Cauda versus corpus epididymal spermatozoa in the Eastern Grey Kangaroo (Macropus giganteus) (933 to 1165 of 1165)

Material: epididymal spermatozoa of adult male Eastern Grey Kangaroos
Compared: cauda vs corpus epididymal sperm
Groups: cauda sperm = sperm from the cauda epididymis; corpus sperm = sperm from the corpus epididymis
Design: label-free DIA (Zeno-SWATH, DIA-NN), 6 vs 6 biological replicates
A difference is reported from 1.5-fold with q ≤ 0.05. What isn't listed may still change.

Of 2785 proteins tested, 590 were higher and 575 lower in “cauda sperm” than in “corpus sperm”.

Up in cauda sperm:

| Gene | Protein name | Matched species | Fold change | Same direction in | q |
| --- | --- | --- | --- | --- | --- |
| PGAM1 | Phosphoglycerate mutase | Phascolarctos cinereus | 1.6x | 6/6 | 0.0008 |
| LOC114047018 | Glucose-6-phosphate isomerase | Vombatus ursinus | 1.6x | 6/6 | 0.0007 |
| CHP1 | LOW QUALITY PROTEIN: calcineurin B homologous protein 1 | Phascolarctos cinereus | 1.6x | 5/6 | 0.02 |
| SLC25A37 | Mitoferrin-1 | Vombatus ursinus | 1.6x | 6/6 | 0.0008 |
| ACTRT3 | Actin related protein T3 | Vombatus ursinus | 1.6x | 4/4 | 0.008 |
| PPP2CB | Serine/threonine-protein phosphatase | Vombatus ursinus | 1.6x | 6/6 | 0.004 |
| TEKT2 | Tektin | Phascolarctos cinereus | 1.6x | 6/6 | 0.002 |
| ATP2B4 | Plasma membrane calcium-transporting ATPase 1 | Phascolarctos cinereus | 1.6x | 6/6 | 0.0007 |
| CFAP44 | Cilia- and flagella-associated protein 44 | Phascolarctos cinereus | 1.6x | 4/5 | 0.02 |
| TMEM11 | Transmembrane protein 11 | Vombatus ursinus | 1.6x | 5/6 | 0.005 |
| GAPDH | Glyceraldehyde-3-phosphate dehydrogenase | Phascolarctos cinereus | 1.6x | 6/6 | 0.0005 |
| XPO7 | Exportin 7 | Vombatus ursinus | 1.6x | 6/6 | 0.0006 |
| LOC110220092 | Histone H1.4-like | Phascolarctos cinereus | 1.6x | 6/6 | 0.008 |
| HSPA9 | Stress-70 protein, mitochondrial | Phascolarctos cinereus | 1.6x | 6/6 | 0.0006 |
| ETHE1 | Persulfide dioxygenase ETHE1, mitochondrial | Vombatus ursinus | 1.6x | 6/6 | 0.0005 |
| GAPDHS | Glyceraldehyde-3-phosphate dehydrogenase | Phascolarctos cinereus | 1.6x | 6/6 | 0.006 |
| NUP50 | Nuclear pore complex protein Nup50 | Vombatus ursinus | 1.6x | 6/6 | 0.008 |
| TEKT5 | Tektin | Vombatus ursinus | 1.6x | 5/6 | 0.02 |
| WDR1 | WD repeat-containing protein 1 | Phascolarctos cinereus | 1.6x | 6/6 | 0.001 |
| ABCA3 | ATP binding cassette subfamily A member 3 | Vombatus ursinus | 1.6x | 6/6 | 0.0006 |
| HDAC11 | Histone deacetylase 11 | Vombatus ursinus | 1.6x | 6/6 | 0.002 |
| LOC114024242 | Acyl-CoA dehydrogenase family member 9 | Vombatus ursinus | 1.6x | 6/6 | 0.001 |
| LOC110199627 | phosphopyruvate hydratase | Phascolarctos cinereus | 1.6x | 6/6 | 0.002 |
| SEPT6 | Septin | Phascolarctos cinereus | 1.6x | 6/6 | 0.002 |
| BTBD16 | BTB/POZ domain-containing protein 16 | Phascolarctos cinereus | 1.6x | 6/6 | 0.005 |
| CENPA | Centromere protein A | Vombatus ursinus | 1.6x | 6/6 | 0.0009 |
| MRPS36 | 28S ribosomal protein S36, mitochondrial isoform X1 | Phascolarctos cinereus | 1.6x | 6/6 | 0.001 |
| CFAP54 | Cilia- and flagella-associated protein 54 | Phascolarctos cinereus | 1.6x | 5/6 | 0.01 |
| A0A4X2L789 | MYC binding protein | Vombatus ursinus | 1.6x | 6/6 | 0.001 |
| PPP2R5A | Serine/threonine-protein phosphatase 2A 56 kDa regulatory subunit | Phascolarctos cinereus | 1.6x | 6/6 | 0.002 |
| TAMM41 | Phosphatidate cytidylyltransferase, mitochondrial | Vombatus ursinus | 1.6x | 5/5 | 0.002 |
| RIBC2 | RIB43A-like with coiled-coils protein 2 | Phascolarctos cinereus | 1.6x | 6/6 | 0.001 |
| CCDC63 | Coiled-coil domain-containing protein 63 isoform X1 | Phascolarctos cinereus | 1.6x | 6/6 | 0.001 |
| CCDC39 | Coiled-coil domain-containing protein 39 | Vombatus ursinus | 1.6x | 6/6 | 0.002 |
| RIDA | 2-iminobutanoate/2-iminopropanoate deaminase | Phascolarctos cinereus | 1.6x | 6/6 | 0.001 |
| ODAD3 | Outer dynein arm docking complex subunit 3 | Vombatus ursinus | 1.6x | 4/4 | 0.009 |
| MCCC1 | Methylcrotonoyl-CoA carboxylase subunit alpha, mitochondrial | Phascolarctos cinereus | 1.6x | 4/4 | 0.007 |
| DNAH6 | Dynein heavy chain 6, axonemal | Phascolarctos cinereus | 1.6x | 6/6 | 0.001 |
| DRC7 | Dynein regulatory complex subunit 7 | Vombatus ursinus | 1.6x | 6/6 | 0.002 |
| TEKT4 | Tektin | Vombatus ursinus | 1.6x | 6/6 | 0.002 |
| ACADS | Short-chain specific acyl-CoA dehydrogenase, mitochondrial | Phascolarctos cinereus | 1.6x | 6/6 | 0.001 |
| PSMA3 | Proteasome subunit alpha type | Vombatus ursinus | 1.6x | 6/6 | 0.0008 |
| LOC114034349 | Cytochrome b-c1 complex subunit 7 | Vombatus ursinus | 1.6x | 6/6 | 0.001 |
| NDUFA13 | NADH dehydrogenase [ubiquinone] 1 alpha subcomplex subunit 13 | Phascolarctos cinereus | 1.6x | 6/6 | 0.0009 |
| NIPSNAP1 | Nipsnap homolog 1 | Vombatus ursinus | 1.6x | 6/6 | 0.002 |
| SDHA | Succinate dehydrogenase [ubiquinone] flavoprotein subunit, mitochondrial | Phascolarctos cinereus | 1.6x | 6/6 | 0.0007 |
| CABYR | Calcium-binding tyrosine phosphorylation-regulated protein isoform X1 | Phascolarctos cinereus | 1.6x | 6/6 | 0.001 |
| PARK7 | Parkinson disease protein 7 homolog | Phascolarctos cinereus | 1.6x | 6/6 | 0.0007 |
| COX4I1 | Cytochrome c oxidase subunit 4 | Vombatus ursinus | 1.6x | 6/6 | 0.002 |
| A0A4X2KJR9 | Calcium-binding tyrosine phosphorylation-regulated protein | Vombatus ursinus | 1.6x | 3/3 | 0.01 |
| DNAH6 | Dynein axonemal heavy chain 6 | Vombatus ursinus | 1.6x | 6/6 | 0.004 |
| LRGUK | Leucine-rich repeat and guanylate kinase domain-containing protein | Phascolarctos cinereus | 1.6x | 6/6 | 0.005 |
| SLC25A34 | Solute carrier family 25 member 34 | Phascolarctos cinereus | 1.6x | 6/6 | 0.002 |
| TPI1 | Triosephosphate isomerase | Vombatus ursinus | 1.6x | 6/6 | 0.001 |
| PPTC7 | Protein phosphatase | Vombatus ursinus | 1.6x | 5/6 | 0.03 |
| PDE1A | Phosphodiesterase | Vombatus ursinus | 1.6x | 6/6 | 0.01 |
| LOC114031167 | non-specific serine/threonine protein kinase | Vombatus ursinus | 1.6x | 6/6 | 0.002 |
| GNPDA1 | Glucosamine-6-phosphate isomerase | Vombatus ursinus | 1.6x | 6/6 | 0.007 |
| ATP5J2 | ATP synthase F(0) complex subunit f, mitochondrial | Phascolarctos cinereus | 1.6x | 6/6 | 0.0006 |
| BANF2 | Barrier-to-autointegration factor-like protein | Vombatus ursinus | 1.6x | 5/5 | 0.005 |
| ACSF2 | Medium-chain acyl-CoA ligase ACSF2, mitochondrial | Phascolarctos cinereus | 1.6x | 6/6 | 0.002 |
| PSMB1 | Proteasome subunit beta | Phascolarctos cinereus | 1.6x | 6/6 | 0.0007 |
| LOC110206557 | Cytochrome c oxidase subunit 5B, mitochondrial | Phascolarctos cinereus | 1.6x | 6/6 | 0.002 |
| RAB32 | Ras-related protein Rab | Phascolarctos cinereus | 1.6x | 6/6 | 0.003 |
| VDAC2 | Non-selective voltage-gated ion channel VDAC2 | Phascolarctos cinereus | 1.6x | 6/6 | 0.009 |
| ANGEL2 | Angel homolog 2 | Vombatus ursinus | 1.6x | 4/4 | 0.03 |
| ROMO1 | Reactive oxygen species modulator 1 | Vombatus ursinus | 1.6x | 6/6 | 0.0009 |
| TEKTL1 | Coiled-coil domain containing 105 | Vombatus ursinus | 1.6x | 6/6 | 0.01 |
| DMAC2L | Distal membrane arm assembly component 2 like | Vombatus ursinus | 1.6x | 6/6 | 0.001 |
| PTGR3 | 15-oxoprostaglandin 13-reductase | Vombatus ursinus | 1.6x | 6/6 | 0.002 |
| ACAT1 | Acetyl-CoA acetyltransferase, mitochondrial | Phascolarctos cinereus | 1.6x | 6/6 | 0.0007 |
| ATP5F1E | ATP synthase F1 subunit epsilon | Vombatus ursinus | 1.6x | 6/6 | 0.004 |
| IQANK1 | IQ motif and ankyrin repeat containing 1 | Vombatus ursinus | 1.6x | 6/6 | 0.008 |
| AKAP3 | A-kinase anchoring protein 3 | Vombatus ursinus | 1.6x | 5/6 | 0.03 |
| AMACR | Alpha-methylacyl-CoA racemase isoform X2 | Phascolarctos cinereus | 1.6x | 6/6 | 0.005 |
| LOC114050239 | Fumarate hydratase, mitochondrial | Vombatus ursinus | 1.6x | 6/6 | 0.0008 |
| LOC114049903 | Isoleucine--tRNA ligase, mitochondrial | Vombatus ursinus | 1.6x | 6/6 | 0.001 |
| GOT1L1 | aspartate transaminase | Vombatus ursinus | 1.6x | 6/6 | 0.003 |
| LDHB | L-lactate dehydrogenase | Vombatus ursinus | 1.6x | 5/6 | 0.008 |
| EFHB | EF-hand domain family member B | Vombatus ursinus | 1.6x | 5/5 | 0.01 |
| DCAF7 | DDB1- and CUL4-associated factor 7 | Vombatus ursinus | 1.6x | 6/6 | 0.003 |
| ETFDH | Electron transfer flavoprotein-ubiquinone oxidoreductase | Vombatus ursinus | 1.6x | 6/6 | 0.002 |
| NDUFB3 | NADH dehydrogenase [ubiquinone] 1 beta subcomplex subunit 3 | Phascolarctos cinereus | 1.6x | 6/6 | 0.0007 |
| ACSS3 | Acyl-CoA synthetase short-chain family member 3, mitochondrial | Phascolarctos cinereus | 1.6x | 5/6 | 0.01 |
| LOC114050550 | Protein O-linked-mannose beta-1,4-N-acetylglucosaminyltransferase 2 | Vombatus ursinus | 1.6x | 6/6 | 0.002 |
| DLAT | Acetyltransferase component of pyruvate dehydrogenase complex | Vombatus ursinus | 1.6x | 6/6 | 0.005 |
| LOC114047387 | Proteasome subunit beta | Vombatus ursinus | 1.6x | 6/6 | 0.0009 |
| PPP2R5C | Serine/threonine-protein phosphatase 2A 56 kDa regulatory subunit | Vombatus ursinus | 1.6x | 6/6 | 0.002 |
| CYB5A | Cytochrome b5 type A | Vombatus ursinus | 1.6x | 6/6 | 0.004 |
| CFAP96 | Cilia-and flagella-associated protein 96 | Vombatus ursinus | 1.6x | 5/5 | 0.007 |
| GMPR2 | GMP reductase | Vombatus ursinus | 1.6x | 6/6 | 0.005 |
| NME1 | Nucleoside diphosphate kinase | Vombatus ursinus | 1.6x | 6/6 | 0.003 |
| RMDN1 | Regulator of microtubule dynamics protein 1 | Vombatus ursinus | 1.6x | 6/6 | 0.001 |
| RNH1 | Ribonuclease inhibitor | Phascolarctos cinereus | 1.6x | 6/6 | 0.002 |
| HADH | Hydroxyacyl-coenzyme A dehydrogenase, mitochondrial | Phascolarctos cinereus | 1.6x | 6/6 | 0.001 |
| ATP5PO | ATP synthase peripheral stalk subunit OSCP, mitochondrial | Vombatus ursinus | 1.6x | 6/6 | 0.0007 |
| NPEPL1 | Aminopeptidase like 1 | Vombatus ursinus | 1.6x | 6/6 | 0.001 |
| BCKDHA | 2-oxoisovalerate dehydrogenase subunit alpha | Phascolarctos cinereus | 1.6x | 6/6 | 0.0009 |
| DRC7 | Dynein regulatory complex subunit 7 isoform X1 | Phascolarctos cinereus | 1.6x | 5/5 | 0.02 |
| PHPT1 | 14 kDa phosphohistidine phosphatase | Vombatus ursinus | 1.6x | 6/6 | 0.001 |
| WDR64 | WD repeat-containing protein 64 isoform X2 | Phascolarctos cinereus | 1.6x | 5/5 | 0.007 |
| ACADM | Medium-chain specific acyl-CoA dehydrogenase, mitochondrial | Phascolarctos cinereus | 1.6x | 6/6 | 0.002 |
| LYPLA1 | Acyl-protein thioesterase 1 | Phascolarctos cinereus | 1.6x | 6/6 | 0.002 |
| BCS1L | Mitochondrial chaperone BCS1 | Vombatus ursinus | 1.6x | 6/6 | 0.002 |
| LOC114050467 | Glycerol-3-phosphate dehydrogenase [NAD(+)] | Vombatus ursinus | 1.5x | 6/6 | 0.003 |
| TIMM50 | Mitochondrial import inner membrane translocase subunit TIM50 | Vombatus ursinus | 1.5x | 6/6 | 0.001 |
| SLC25A3 | Solute carrier family 25 member 3 | Phascolarctos cinereus | 1.5x | 6/6 | 0.002 |
| PFKP | ATP-dependent 6-phosphofructokinase | Vombatus ursinus | 1.5x | 6/6 | 0.003 |
| A0A4X2L5V6 | Fructose-1,6-bisphosphatase 1 | Vombatus ursinus | 1.5x | 6/6 | 0.003 |
| TEKT1 | Tektin | Phascolarctos cinereus | 1.5x | 6/6 | 0.005 |
| BCL2L15 | BCL2 like 15 | Vombatus ursinus | 1.5x | 4/4 | 0.04 |
| ETFA | Electron transfer flavoprotein subunit alpha | Phascolarctos cinereus | 1.5x | 6/6 | 0.001 |
| DNAJB6 | DnaJ homolog subfamily B member 6 isoform X1 | Phascolarctos cinereus | 1.5x | 6/6 | 0.008 |
| KRT8 | Keratin, type II cytoskeletal 8 | Phascolarctos cinereus | 1.5x | 5/6 | 0.02 |
| DHODH | Dihydroorotate dehydrogenase (quinone), mitochondrial | Vombatus ursinus | 1.5x | 4/4 | 0.01 |
| DHRS7 | Dehydrogenase/reductase 7 | Vombatus ursinus | 1.5x | 5/6 | 0.03 |
| CFB | Complement factor B | Vombatus ursinus | 1.5x | 4/4 | 0.03 |
| CKB | Creatine kinase B-type | Vombatus ursinus | 1.5x | 5/6 | 0.05 |
| IQCA1L | IQ and AAA domain-containing protein 1-like isoform X1 | Phascolarctos cinereus | 1.5x | 6/6 | 0.009 |
| MACROD1 | Mono-ADP ribosylhydrolase 1 | Vombatus ursinus | 1.5x | 5/6 | 0.04 |
| LOC110219406 | Tubulin alpha chain | Phascolarctos cinereus | 1.5x | 6/6 | 0.002 |
| SPMIP1 | Sperm microtubule inner protein 1 | Vombatus ursinus | 1.5x | 6/6 | 0.004 |
| NUP58 | Nucleoporin 58 | Vombatus ursinus | 1.5x | 5/5 | 0.007 |
| ACTL9 | Actin like 9 | Vombatus ursinus | 1.5x | 5/5 | 0.01 |
| IQCG | Dynein regulatory complex protein 9 | Vombatus ursinus | 1.5x | 6/6 | 0.003 |
| LOC114044631 | Core Histone H2A/H2B/H3 domain-containing protein | Vombatus ursinus | 1.5x | 6/6 | 0.008 |
| PSME4 | Proteasome activator complex subunit 4 | Phascolarctos cinereus | 1.5x | 6/6 | 0.004 |
| LOC110197934 | Uncharacterized protein C1orf158-like | Phascolarctos cinereus | 1.5x | 6/6 | 0.006 |
| NDUFB8 | NADH dehydrogenase [ubiquinone] 1 beta subcomplex subunit 8, mitochondrial | Vombatus ursinus | 1.5x | 4/4 | 0.02 |
| NDUFA5 | NADH dehydrogenase [ubiquinone] 1 alpha subcomplex subunit 5 | Vombatus ursinus | 1.5x | 6/6 | 0.003 |
| LOC110202023 | Cytochrome c oxidase subunit 7A1, mitochondrial | Phascolarctos cinereus | 1.5x | 5/6 | 0.01 |
| GLS | glutaminase | Phascolarctos cinereus | 1.5x | 6/6 | 0.002 |
| NDUFS2 | NADH dehydrogenase [ubiquinone] iron-sulfur protein 2, mitochondrial | Vombatus ursinus | 1.5x | 6/6 | 0.001 |
| SLC25A40 | Mitochondrial glutathione transporter SLC25A40 | Phascolarctos cinereus | 1.5x | 6/6 | 0.01 |
| NDUFS8 | NADH dehydrogenase [ubiquinone] iron-sulfur protein 8, mitochondrial | Phascolarctos cinereus | 1.5x | 6/6 | 0.006 |
| HSPA9 | Stress-70 protein, mitochondrial | Vombatus ursinus | 1.5x | 6/6 | 0.001 |
| MYCBPAP | LOW QUALITY PROTEIN: MYCBP-associated protein | Phascolarctos cinereus | 1.5x | 5/6 | 0.04 |
| DIAPH1 | Protein diaphanous homolog 1 isoform X1 | Phascolarctos cinereus | 1.5x | 6/6 | 0.01 |
| A0A4X2JSH7 | non-specific serine/threonine protein kinase | Vombatus ursinus | 1.5x | 5/5 | 0.01 |

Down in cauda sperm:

| Gene | Description | Matched species | Fold change | Same direction in | q |
| --- | --- | --- | --- | --- | --- |
| RPL32 | 60S ribosomal protein L32 | Phascolarctos cinereus | 1.6x | 5/6 | 0.008 |
| DYNC1I2 | Cytoplasmic dynein 1 intermediate chain 2 | Vombatus ursinus | 1.6x | 6/6 | 0.003 |
| FNTA | Protein farnesyltransferase/geranylgeranyltransferase type-1 subunit alpha | Vombatus ursinus | 1.6x | 6/6 | 0.004 |
| SNX2 | Sorting nexin-2 | Vombatus ursinus | 1.6x | 5/6 | 0.007 |
| PUF60 | Poly(U)-binding-splicing factor PUF60 | Vombatus ursinus | 1.6x | 5/5 | 0.01 |
| ARHGDIA | Rho GDP-dissociation inhibitor 1 | Vombatus ursinus | 1.6x | 6/6 | 0.004 |
| NUMA1 | Nuclear mitotic apparatus protein 1 | Vombatus ursinus | 1.6x | 6/6 | 0.006 |
| PSPC1 | Paraspeckle component 1 | Vombatus ursinus | 1.6x | 5/5 | 0.02 |
| LOC110193055 | Fibronectin type-III domain-containing protein 3A-like | Phascolarctos cinereus | 1.6x | 6/6 | 0.003 |
| RPL26 | 60S ribosomal protein L26 | Phascolarctos cinereus | 1.6x | 5/6 | 0.006 |
| CTSD | Cathepsin D | Vombatus ursinus | 1.6x | 5/5 | 0.003 |
| RPL22 | Large ribosomal subunit protein eL22 | Phascolarctos cinereus | 1.6x | 6/6 | 0.008 |
| SPTBN1 | Spectrin beta chain | Phascolarctos cinereus | 1.6x | 6/6 | 0.003 |
| ARCN1 | Coatomer subunit delta | Phascolarctos cinereus | 1.6x | 6/6 | 0.002 |
| ODF1 | Outer dense fiber protein 1 | Vombatus ursinus | 1.6x | 5/6 | 0.05 |
| RPL13 | 60S ribosomal protein L13 | Phascolarctos cinereus | 1.6x | 6/6 | 0.005 |
| ALDOC | Fructose-bisphosphate aldolase | Vombatus ursinus | 1.6x | 6/6 | 0.002 |
| SEC62 | Translocation protein SEC62 | Vombatus ursinus | 1.6x | 6/6 | 0.004 |
| ANXA2 | Annexin | Phascolarctos cinereus | 1.6x | 5/6 | 0.009 |
| LOC110192822 | Heterogeneous nuclear ribonucleoprotein H isoform X1 | Phascolarctos cinereus | 1.6x | 6/6 | 0.006 |
| RPL23 | Large ribosomal subunit protein uL14 | Vombatus ursinus | 1.6x | 6/6 | 0.002 |
| CLIC4 | Chloride intracellular channel protein | Vombatus ursinus | 1.6x | 5/6 | 0.01 |
| ACP1 | Low molecular weight phosphotyrosine protein phosphatase | Vombatus ursinus | 1.6x | 5/6 | 0.01 |
| EPS15 | LOW QUALITY PROTEIN: epidermal growth factor receptor substrate 15 | Phascolarctos cinereus | 1.6x | 5/6 | 0.03 |
| COPZ1 | Coatomer subunit zeta | Phascolarctos cinereus | 1.6x | 6/6 | 0.001 |
| YARS1 | Tyrosine--tRNA ligase | Vombatus ursinus | 1.6x | 6/6 | 0.004 |
| PFKFB2 | 6-phosphofructo-2-kinase/fructose-2,6-bisphosphatase 2 | Phascolarctos cinereus | 1.6x | 6/6 | 0.004 |
| UBE2Z | Ubiquitin-conjugating enzyme E2 Z | Phascolarctos cinereus | 1.6x | 5/5 | 0.01 |
| ADD3 | Gamma-adducin isoform X2 | Phascolarctos cinereus | 1.6x | 5/5 | 0.01 |
| STAT3 | Signal transducer and activator of transcription | Vombatus ursinus | 1.6x | 5/5 | 0.01 |
| SRP14 | Signal recognition particle 14 kDa protein | Vombatus ursinus | 1.6x | 6/6 | 0.007 |
| ERO1B | ERO1-like protein beta | Phascolarctos cinereus | 1.6x | 6/6 | 0.008 |
| H1-0 | Histone H1.0 | Vombatus ursinus | 1.6x | 6/6 | 0.01 |
| NUDC | Nuclear migration protein nudC | Phascolarctos cinereus | 1.6x | 5/6 | 0.03 |
| EIF2A | Eukaryotic translation initiation factor 2A | Phascolarctos cinereus | 1.6x | 5/5 | 0.004 |
| BDH2 | Dehydrogenase/reductase SDR family member 6 | Vombatus ursinus | 1.6x | 6/6 | 0.008 |
| SF3B1 | Splicing factor 3B subunit 1 | Vombatus ursinus | 1.6x | 5/5 | 0.003 |
| ADI1 | Acireductone dioxygenase | Vombatus ursinus | 1.6x | 5/6 | 0.04 |
| ABR | Active breakpoint cluster region-related protein | Vombatus ursinus | 1.6x | 3/3 | 0.04 |
| LOC110199822 | cAMP-dependent protein kinase catalytic subunit alpha | Phascolarctos cinereus | 1.6x | 5/6 | 0.009 |
| DNM1L | Dynamin-1-like protein | Vombatus ursinus | 1.6x | 6/6 | 0.0009 |
| LOC114030879 | Lysine--tRNA ligase | Vombatus ursinus | 1.5x | 6/6 | 0.002 |
| ILF3 | Interleukin enhancer binding factor 3 | Vombatus ursinus | 1.5x | 6/6 | 0.002 |
| DDX6 | Probable ATP-dependent RNA helicase DDX6 | Vombatus ursinus | 1.5x | 5/6 | 0.007 |
| LOC114050105 | Signal recognition particle 9 kDa protein | Vombatus ursinus | 1.5x | 6/6 | 0.009 |
| CPT2 | Carnitine O-palmitoyltransferase 2, mitochondrial | Vombatus ursinus | 1.5x | 5/6 | 0.02 |
| SRSF3 | Serine/arginine-rich splicing factor 3 | Vombatus ursinus | 1.5x | 5/6 | 0.04 |
| PIN1 | Peptidyl-prolyl cis-trans isomerase | Vombatus ursinus | 1.5x | 6/6 | 0.004 |
| SDR39U1 | Short chain dehydrogenase/reductase family 39U member 1 | Vombatus ursinus | 1.5x | 6/6 | 0.006 |
| SYNCRIP | Synaptotagmin binding cytoplasmic RNA interacting protein | Vombatus ursinus | 1.5x | 6/6 | 0.005 |
| UGGT1 | UDP-glucose ceramide glucosyltransferase-like 1 | Vombatus ursinus | 1.5x | 6/6 | 0.004 |
| A0A4X2KDX6 | Centromere protein V | Vombatus ursinus | 1.5x | 6/6 | 0.004 |
| ACACA | Acetyl-CoA carboxylase 1 | Phascolarctos cinereus | 1.5x | 6/6 | 0.004 |
| PICK1 | PRKCA-binding protein | Vombatus ursinus | 1.5x | 4/4 | 0.03 |
| RPS8 | 40S ribosomal protein S8 | Vombatus ursinus | 1.5x | 6/6 | 0.003 |
| LOC114049732 | RAB3 GTPase activating non-catalytic protein subunit 2 | Vombatus ursinus | 1.5x | 4/4 | 0.01 |
| LOC110207990 | Large ribosomal subunit protein uL22 | Phascolarctos cinereus | 1.5x | 5/6 | 0.01 |
| CALR | Calreticulin | Phascolarctos cinereus | 1.5x | 6/6 | 0.004 |
| HNRNPR | Heteroous nuclear ribonucleoprotein R | Vombatus ursinus | 1.5x | 6/6 | 0.004 |
| ARPC4 | Actin-related protein 2/3 complex subunit 4 | Vombatus ursinus | 1.5x | 5/6 | 0.01 |
| CYB5R1 | NADH-cytochrome b5 reductase | Vombatus ursinus | 1.5x | 5/6 | 0.02 |
| PGLS | 6-phosphogluconolactonase | Vombatus ursinus | 1.5x | 6/6 | 0.006 |
| IQGAP1 | IQ motif containing GTPase activating protein 1 | Vombatus ursinus | 1.5x | 6/6 | 0.003 |
| DCTN4 | Dynactin subunit 4 | Vombatus ursinus | 1.5x | 6/6 | 0.007 |
| ABCE1 | ATP-binding cassette sub-family E member 1 | Vombatus ursinus | 1.5x | 6/6 | 0.004 |
| EIF2S1 | Eukaryotic translation initiation factor 2 subunit 1 | Vombatus ursinus | 1.5x | 6/6 | 0.002 |
| GYG1 | glycogenin glucosyltransferase | Vombatus ursinus | 1.5x | 6/6 | 0.02 |
| CNPY2 | Protein canopy homolog 2 | Phascolarctos cinereus | 1.5x | 5/6 | 0.02 |
| AP2M1 | AP-2 complex subunit mu | Vombatus ursinus | 1.5x | 6/6 | 0.006 |
| DHX9 | ATP-dependent RNA helicase A | Phascolarctos cinereus | 1.5x | 4/5 | 0.02 |
| PTPN9 | Tyrosine-protein phosphatase non-receptor type 9 | Phascolarctos cinereus | 1.5x | 6/6 | 0.008 |
| PABPC1 | Polyadenylate-binding protein | Phascolarctos cinereus | 1.5x | 6/6 | 0.002 |
| MOB4 | MOB-like protein phocein | Vombatus ursinus | 1.5x | 6/6 | 0.01 |
| EEF1A1 | Elongation factor 1-alpha | Phascolarctos cinereus | 1.5x | 6/6 | 0.002 |
| ACAD10 | Acyl-CoA dehydrogenase family member 10 | Vombatus ursinus | 1.5x | 5/6 | 0.02 |
| TLN1 | Talin 1 | Vombatus ursinus | 1.5x | 6/6 | 0.005 |
| SF3B3 | Splicing factor 3B subunit 3 | Vombatus ursinus | 1.5x | 5/5 | 0.01 |
| GMPPB | Mannose-1-phosphate guanylyltransferase catalytic subunit beta | Phascolarctos cinereus | 1.5x | 6/6 | 0.01 |
| GBE1 | 1,4-alpha-glucan-branching enzyme | Phascolarctos cinereus | 1.5x | 6/6 | 0.009 |
| LOC110204947 | Histone H1x | Phascolarctos cinereus | 1.5x | 5/6 | 0.05 |
| SEC61A1 | SEC61 translocon subunit alpha 1 | Vombatus ursinus | 1.5x | 5/6 | 0.007 |
| RUFY3 | Protein RUFY3 isoform X1 | Phascolarctos cinereus | 1.5x | 4/4 | 0.02 |
| USP4 | Ubiquitin carboxyl-terminal hydrolase | Vombatus ursinus | 1.5x | 6/6 | 0.006 |
| EEF1D | Elongation factor 1-delta | Vombatus ursinus | 1.5x | 6/6 | 0.007 |
| PDIA4 | Protein disulfide-isomerase A4 | Phascolarctos cinereus | 1.5x | 5/6 | 0.009 |
| AHNAK | LOW QUALITY PROTEIN: neuroblast differentiation-associated protein AHNAK | Phascolarctos cinereus | 1.5x | 5/6 | 0.02 |
| ANXA4 | Annexin | Vombatus ursinus | 1.5x | 6/6 | 0.003 |
| IGF2R | Cation-independent mannose-6-phosphate receptor | Phascolarctos cinereus | 1.5x | 5/5 | 0.007 |
| ATP6V0D1 | V-type proton ATPase subunit | Vombatus ursinus | 1.5x | 6/6 | 0.002 |
| SRP68 | Signal recognition particle subunit SRP68 | Vombatus ursinus | 1.5x | 6/6 | 0.005 |
| EIF3E | Eukaryotic translation initiation factor 3 subunit E | Phascolarctos cinereus | 1.5x | 6/6 | 0.002 |
| PRKAA1 | 5'-AMP-activated protein kinase catalytic subunit alpha-1 | Vombatus ursinus | 1.5x | 6/6 | 0.02 |
| COG3 | Conserved oligomeric Golgi complex subunit 3 | Phascolarctos cinereus | 1.5x | 5/5 | 0.008 |
| PTBP3 | Polypyrimidine tract-binding protein 1 | Vombatus ursinus | 1.5x | 6/6 | 0.007 |